Title: WDR37 – WD repeat domain 37, Equus caballus

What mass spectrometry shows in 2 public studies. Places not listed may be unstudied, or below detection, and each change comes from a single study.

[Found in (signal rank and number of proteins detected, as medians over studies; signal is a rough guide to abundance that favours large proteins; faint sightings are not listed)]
* right atrium  #2200 of 4800 (1 study)
* right ventricle  #2300 of 4600 (1 study)
* left ventricle  #2300 of 4500 (1 study)
* left atrium  #2200 of 3800 (2 studies, 2100 to 2200)